Title: At5g19510, Elongation factor 1-beta 2 in Arabidopsis thaliana [Q9SCX3]

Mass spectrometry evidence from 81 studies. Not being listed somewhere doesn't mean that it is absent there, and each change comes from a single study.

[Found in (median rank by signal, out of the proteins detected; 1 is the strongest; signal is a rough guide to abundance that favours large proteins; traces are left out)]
- mature pollen | #12 of 3700 (1 study)
- cell suspension culture | #94 of 4800 (1 study)
- root | #110 of 4800 (7 studies, 37 to 1200)
- embryo | #85 of 1900 (1 study)
- dry seed | #110 of 2800 (1 study)
- whole plant | #170 of 4600 (5 studies, 78 to 680)
- seedling | #180 of 3800 (20 studies, middle half 91 to 290)
- cultured cells | #180 of 3500 (3 studies, 81 to 390)
- shoot | #210 of 4100 (6 studies, 61 to 1700)
- leaf | #190 of 2100 (17 studies, middle half 150 to 360)
- seed | #180 of 1400 (3 studies, 94 to 180)
- rosette | #240 of 2500 (5 studies, 160 to 530)
- seedling (Arabidopsis thaliana with Actinacidiphila bryophytorum) | #500 of 2400 (1 study)
- seedling (Arabidopsis thaliana with Actinacidiphila cocklensis) | #510 of 2400 (1 study)
- leaf epidermis | #740 of 3700 (1 study)
- leaf epidermis (Arabidopsis thaliana with Fusarium graminearum) | #780 of 3600 (1 study)
- leaf trichomes | #460 of 940 (1 study)

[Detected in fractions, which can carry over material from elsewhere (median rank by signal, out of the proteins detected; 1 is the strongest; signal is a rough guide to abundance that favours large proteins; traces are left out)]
- cell suspension culture, soluble fraction | #51 of 6000 (1 study)
- hypocotyl, membranes | #72 of 910 (1 study)
- germinating seed, heat-stable proteome | #68 of 490 (1 study)
- leaf, Golgi apparatus | #100 of 730 (1 study)
- seed, polysomes | #290 of 5300 (1 study)
- chloroplasts | #290 of 3700 (1 study)
- leaf, membranes | #260 of 2600 (1 study)
- seedling, heat-stable proteome | #130 of 650 (1 study)
- seed, monosomes | #580 of 6300 (1 study)
- leaf, cell wall | #360 of 2300 (1 study)
- hypocotyl, cytosol | #480 of 2900 (1 study)
- inflorescence, nuclei-enriched extract | #560 of 3200 (1 study)
- leaf, thylakoid membranes | #570 of 2000 (1 study)
- shoot, thylakoids | #730 of 2600 (1 study)
- root, plasma membrane | #1300 of 4800 (1 study)

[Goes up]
- cold acclimation vs non-acclimated, in apoplastic cell wall-associated proteins extracted with CaCl2 from rosettes of Arabidopsis thaliana accession Col-0: 2.7-fold (n=4)

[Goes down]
- carbon starvation vs control with carbon, in Arabidopsis thaliana Col-0 plants: 9.4-fold (n=4)
- carbon starvation vs control with carbon, in atg5 knockout, in Arabidopsis thaliana plants: 2.1-fold (n=4)
- carbon starvation vs control with carbon, in atg8 nine-gene mutant, in Arabidopsis thaliana plants: 5.7-fold (n=4)

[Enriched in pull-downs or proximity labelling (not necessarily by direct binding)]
- 3HA-FBW2 pull-down vs Col-0 control, in anti-HA immunoprecipitates from Arabidopsis thaliana seedlings: 4.8-fold (n=4)
- 3HA-FBW2 pull-down in ago1-27 mutant vs Col-0 control, in anti-HA immunoprecipitates from Arabidopsis thaliana seedlings: 4-fold (n=4)
- GFP-FREE1 pull-down vs GFP alone, in anti-GFP pull-downs from Arabidopsis thaliana seedlings: quantified only in GFP-FREE1 (n=3)
- pri-miR159a stem-loop RNA pull-down vs empty beads, in streptavidin bead pull-downs of nucleoplasmic extracts from aerial parts of 14-day-old Arabidopsis thaliana Col-0 plants: 4.2-fold (n=4)

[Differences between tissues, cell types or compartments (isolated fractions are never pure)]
- purified trichomes vs trichome-depleted leaf, in Arabidopsis thaliana: 3-fold lower (n=4)

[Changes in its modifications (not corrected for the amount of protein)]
- K46 ubiquitination (K-ε-GG) (Q9SCX3): dexamethasone (10 µM, 6 h, VND7 induction) vs mock, in VND7-VP16-GR line, in 10-day-old Arabidopsis thaliana seedlings: 2.2-fold lower (n=4)